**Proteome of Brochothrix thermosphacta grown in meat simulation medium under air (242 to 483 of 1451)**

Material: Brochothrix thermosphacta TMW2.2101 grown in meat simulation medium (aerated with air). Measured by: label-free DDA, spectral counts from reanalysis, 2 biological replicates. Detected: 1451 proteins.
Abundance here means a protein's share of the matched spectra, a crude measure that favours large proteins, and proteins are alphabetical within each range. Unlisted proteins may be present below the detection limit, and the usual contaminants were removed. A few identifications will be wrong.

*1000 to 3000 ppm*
Gene name	Name
addA	ATP-dependent helicase/nuclease subunit A
BTBSAS_210019	Putative peptidoglycan glycosyltransferase (Penicillin-binding protein)
BTBSAS_60052	Putative acyl-coenzyme A synthetase
BTBSAS_60053	Putative phosphoglycerate mutase
CNY62_01005	Nicotinate phosphoribosyltransferase
CNY62_01455	DUF2479 domain-containing protein
CNY62_01960	Dihydrolipoamide acetyltransferase component of pyruvate dehydrogenase complex
CNY62_03330	YhaN AAA domain-containing protein
CNY62_03815	Endopeptidase p60
CNY62_05050	Alpha-keto-acid decarboxylase
CNY62_08545	Catalase
CNY62_08770	DNA polymerase III subunit alpha
CNY62_11025	Peptidase S41
CNY62_12145	Aldose 1-epimerase family protein
deaD	RNA helicase
fabF	3-oxoacyl-[acyl-carrier-protein] synthase 2
fabH	Beta-ketoacyl-[acyl-carrier-protein] synthase III
fabI	Enoyl-[acyl-carrier-protein] reductase
frr	Ribosome-recycling factor
hemG	Coproporphyrinogen III oxidase
hemL	Glutamate-1-semialdehyde 2,1-aminomutase
iolC	5-dehydro-2-deoxygluconokinase
menB	1,4-dihydroxy-2-naphthoyl-CoA synthase
menD	2-succinyl-5-enolpyruvyl-6-hydroxy-3-cyclohexene-1-carboxylate synthase
murG	UDP-N-acetylglucosamine--N-acetylmuramyl-(pentapeptide) pyrophosphoryl-undecaprenol N-acetylglucosamine transferase
rlmB	23S rRNA (Guanosine(2251)-2'-O)-methyltransferase RlmB
rplK	Large ribosomal subunit protein uL11
rplM	Large ribosomal subunit protein uL13
rpmI	Large ribosomal subunit protein bL35
rpsM	Small ribosomal subunit protein uS13
rsh	GTP pyrophosphokinase
tyrS	Tyrosine--tRNA ligase

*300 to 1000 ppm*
Gene name	Name
A0A291BXH5	PASTA domain-containing protein
A0A291KD83	Methyltransferase
accC	Biotin carboxylase
acpA	Acyl carrier protein
apt	Adenine phosphoribosyltransferase
asd	Aspartate-semialdehyde dehydrogenase
aspB	Aminotransferase
atpH	ATP synthase subunit delta
bcd	Branched-chain amino acid dehydrogenase
BTBSAS_10010	ABC transporter substrate-binding protein
BTBSAS_10049	Putative D-methionine-binding lipoprotein MetQ
BTBSAS_10138	NAD(P)-dependent oxidoreductase
BTBSAS_10145	Alpha/beta hydrolase
BTBSAS_10168	GntR family transcriptional regulator
BTBSAS_10170	UPF0210 protein BTBSAS_10170
BTBSAS_10280	Class I SAM-dependent methyltransferase
BTBSAS_10292	ATP-dependent helicase
BTBSAS_120045	Uncharacterized protein
BTBSAS_160006	ABC transporter ATP-binding protein
BTBSAS_160018	Gfo/Idh/MocA family oxidoreductase
BTBSAS_160053	Putative FMN-dependentoxidoreductase
BTBSAS_20015	Acetaldehyde dehydrogenase
BTBSAS_20115	Putative threonine aldolase
BTBSAS_20132	GW domain-containing protein
BTBSAS_20194	Peptidoglycan hydrolase
BTBSAS_210026	NrdH-redoxin
BTBSAS_220004	Peptidyl-prolyl cis-trans isomerase
BTBSAS_220020	Putative N-acetyltransferase
BTBSAS_230019	DUF1269 domain-containing protein
BTBSAS_240019	isochorismate synthase
BTBSAS_30090	endopeptidase La
BTBSAS_30092	DNA-binding protein
BTBSAS_30099	Penicillin-binding protein
BTBSAS_310005	Bacteriocin transport accessory protein
BTBSAS_40058	Putative transcriptional regulator (NifA/NtrC family), LevR
BTBSAS_40079	Metal ABC transporter substrate-binding protein
BTBSAS_40109	ASCH domain-containing protein
BTBSAS_50134	ABC transporter permease
BTBSAS_60091	DUF1129 domain-containing protein
BTBSAS_90003	Cof-type HAD-IIB family hydrolase
BTBSAS_90116	ABC transporter ATP-binding protein
buk	Probable butyrate kinase
cadA	Probable cadmium-transporting ATPase
cinA	Putative competence-damage inducible protein
clpP	ATP-dependent Clp protease proteolytic subunit
clsA	Cardiolipin synthase
cmk	Cytidylate kinase
CNY62_00040	Cell division protein FtsK
CNY62_00430	Uncharacterized protein
CNY62_00600	DNA mismatch repair protein MutH
CNY62_01450	DUF2479 domain-containing protein
CNY62_01680	Aminopeptidase P family protein
CNY62_01695	NAD-dependent malic enzyme
CNY62_02145	Septum formation initiator
CNY62_02695	ABC transporter ATP-binding protein
CNY62_02760	Aspartokinase
CNY62_02820	Nitroreductase domain-containing protein
CNY62_03370	DUF47 domain-containing protein
CNY62_03430	ABC transporter substrate-binding protein
CNY62_03590	NADPH:quinone reductase
CNY62_03630	CdaA regulatory protein CdaR
CNY62_03795	ABC transporter ATP-binding protein
CNY62_03830	6-phosphogluconolactonase
CNY62_04005	Uncharacterized protein
CNY62_04295	Aldoketomutase
CNY62_04355	Peptide ABC transporter substrate-binding protein
CNY62_04575	Aldo/keto reductase
CNY62_04720	CDP-glycerol glycerophosphotransferase family protein
CNY62_04770	Glycoside hydrolase family 1 protein
CNY62_05980	Acyl esterase
CNY62_06090	Stage 0 sporulation protein
CNY62_07020	LytR family transcriptional regulator
CNY62_07040	DegV family protein
CNY62_08400	Cof-type HAD-IIB family hydrolase
CNY62_08575	DNA starvation/stationary phase protection protein
CNY62_08610	PspA/IM30 family protein
CNY62_08700	Aminopeptidase
CNY62_08965	N-acetyldiaminopimelate deacetylase
CNY62_09125	Superoxide dismutase
CNY62_09360	Alanine racemase
CNY62_09535	NAD(P)/FAD-dependent oxidoreductase
CNY62_09885	DUF262 domain-containing protein
CNY62_09895	Uncharacterized protein
CNY62_10055	Oligoendopeptidase
CNY62_10185	DUF4479 domain-containing protein
CNY62_10190	Uncharacterized protein
CNY62_10235	General stress protein
CNY62_10250	23S rRNA (Uracil(1939)-C(5))-methyltransferase RlmD
CNY62_10755	Class I SAM-dependent RNA methyltransferase
CNY62_11790	Serine/threonine-protein kinase PrkC
CNY62_12200	Peptidyl-prolyl cis-trans isomerase
CNY62_12680	Nuclease SbcCD subunit C
CNY62_12735	UPF0154 protein CNY62_12735
coaBC	Coenzyme A biosynthesis bifunctional protein CoaBC
cydC	Thiol reductant ABC exporter subunit CydC
cysK	Cysteine synthase
dapA	4-hydroxy-tetrahydrodipicolinate synthase
dapD	2,3,4,5-tetrahydropyridine-2,6-dicarboxylate N-acetyltransferase
defB	Peptide deformylase
deoC	Deoxyribose-phosphate aldolase
deoD	Purine nucleoside phosphorylase DeoD-type
dhaK	Dihydroxyacetone kinase, N-terminal domain
dhaL	phosphoenolpyruvate--glycerone phosphotransferase
dinG	3'-5' exonuclease DinG
dltA	D-alanine--D-alanyl carrier protein ligase
dnaC	Replicative DNA helicase
dnaX	DNA-directed DNA polymerase
dptF	DNA phosphorothioation-dependent restriction protein DptF
dusC	tRNA-dihydrouridine synthase
ecfAB	Energy-coupling factor transporter ATP-binding protein EcfA2
fbnA	Rqc2 homolog RqcH
fbp	Fructose-1,6-bisphosphatase class 3
fruR	DeoR/GlpR transcriptional regulator
ftsA	Cell division protein FtsA
ftsE	Cell division ATP-binding protein FtsE
ftsY	Signal recognition particle receptor FtsY
fumC	Fumarate hydratase class II
gatD	Lipid II isoglutaminyl synthase (glutamine-hydrolyzing) subunit GatD
gcvT	Aminomethyltransferase
glmU	Bifunctional protein GlmU
gpmA	2,3-bisphosphoglycerate-dependent phosphoglycerate mutase
greA	Transcription elongation factor GreA
groES	Co-chaperonin GroES
grpE	Protein GrpE
guaC	GMP reductase
hemA	Glutamyl-tRNA reductase
hemB	Delta-aminolevulinic acid dehydratase
hemC	Porphobilinogen deaminase
hemE	Uroporphyrinogen decarboxylase
hemQ	Coproheme decarboxylase
hisC	Histidinol-phosphate aminotransferase
hisS	Histidine--tRNA ligase
hom	Homoserine dehydrogenase
hprK	HPr kinase/phosphorylase
hrcA	Heat-inducible transcription repressor HrcA
ilvE	Branched-chain-amino-acid aminotransferase
infA	Translation initiation factor IF-1
iolG	Inositol 2-dehydrogenase/D-chiro-inositol 3-dehydrogenase
kdpB	Potassium-transporting ATPase ATP-binding subunit
kdpD	histidine kinase
ldhL	L-lactate dehydrogenase
lepA	Elongation factor 4
levG	PTS mannose transporter subunit IID
lipL	Octanoyl-[GcvH]:protein N-octanoyltransferase
lutA	Iron-sulfur oxidase component
lysA	Diaminopimelate decarboxylase
manA	Mannose-6-phosphate isomerase
mapA	Methionine aminopeptidase
menG	Demethylmenaquinone methyltransferase
metK	S-adenosylmethionine synthase
mevB	acetyl-CoA C-acetyltransferase
minD	Septum site-determining protein MinD
mltG	Endolytic murein transglycosylase
mnaA	UDP-N-acetylglucosamine 2-epimerase (non-hydrolyzing)
mnmA	tRNA-specific 2-thiouridylase MnmA
mreC	Cell shape-determining protein MreC
murD	UDP-N-acetylmuramoylalanine--D-glutamate ligase
murE	UDP-N-acetylmuramoyl-L-alanyl-D-glutamate--2,6-diaminopimelate ligase
murT	Lipid II isoglutaminyl synthase (glutamine-hydrolyzing) subunit MurT
mutL	DNA mismatch repair protein MutL
mutM	Formamidopyrimidine-DNA glycosylase
parE	DNA topoisomerase 4 subunit B
pdeB	2'3' and 3'5' cyclic nucleotide monophosphates phosphodiesterase involved in biofilm formation
pfkA	ATP-dependent 6-phosphofructokinase
pfkB	Tagatose-6-phosphate kinase
pflA	Pyruvate formate-lyase-activating enzyme
pgoN	Aldo/keto reductase
pheS	Phenylalanine--tRNA ligase alpha subunit
priA	Replication restart protein PriA
prs	Ribose-phosphate pyrophosphokinase
pyrD	Dihydroorotate dehydrogenase
pyrE	Orotate phosphoribosyltransferase
pyrF	Orotidine 5'-phosphate decarboxylase
raiA	Ribosome hibernation promoting factor
recA	Protein RecA
resD	Two-component response regulator
rho	Transcription termination factor Rho
ribC	Riboflavin biosynthesis protein
rluB	Pseudouridine synthase
rluD	Pseudouridine synthase
rnpZA	DNA-directed RNA polymerase subunit epsilon
rplC	Large ribosomal subunit protein uL3
rplO	Large ribosomal subunit protein uL15
rplQ	Large ribosomal subunit protein bL17
rplU	Large ribosomal subunit protein bL21
rplW	Large ribosomal subunit protein uL23
rplX	Large ribosomal subunit protein uL24
rpmC	Large ribosomal subunit protein uL29
rpsF	Small ribosomal subunit protein bS6
rpsT	Small ribosomal subunit protein bS20
rpsU	Small ribosomal subunit protein bS21
rseP	Zinc metalloprotease
sau3AIM	Cytosine-specific methyltransferase
secF	Multifunctional fusion protein
sigA	RNA polymerase sigma factor SigA
sufS	Cysteine desulfurase
tgt	Queuine tRNA-ribosyltransferase
thyB	Thymidylate synthase
trpS	Tryptophan--tRNA ligase
walK	histidine kinase
xseA	Exodeoxyribonuclease 7 large subunit
yaaN	Toxic anion resistance protein
yclH	ABC transporter ATP-binding protein
ykuJ	DUF1797 domain-containing protein
ykvY	Aminopeptidase P family protein
yloV	Putative enzyme structurally related to dihydroxyacetone/glyceraldehyde kinase
ylqF	Ribosome biogenesis GTPase A
yqeH	Potassium-dependent GTPase involved in ribosome 30S assembly
yqeY	GatB/YqeY domain-containing protein
yrrN	Peptidase U32